# Condensin-2 complex subunit D3-L (ncapd3.L), Xenopus laevis

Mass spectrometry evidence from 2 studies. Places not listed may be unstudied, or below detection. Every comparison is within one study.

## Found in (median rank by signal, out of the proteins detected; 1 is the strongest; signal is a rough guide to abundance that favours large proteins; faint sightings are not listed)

  oocytes: no. 3200 of 5100 (1 study)

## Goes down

  dexamethasone (72 h) vs not induced, in Xenopus laevis A6-MCI kidney epithelial cells (inducible Multicilin): quantified only in not induced (n=3)

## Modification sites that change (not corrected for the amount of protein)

  S1372 phosphorylation (Q6GN08): Gwl depletion vs control antibody, 4 h after germinal vesicle breakdown, in progesterone-matured Xenopus laevis oocytes injected with HA-TRIM21 mRNA: 9.4-fold lower (n=5)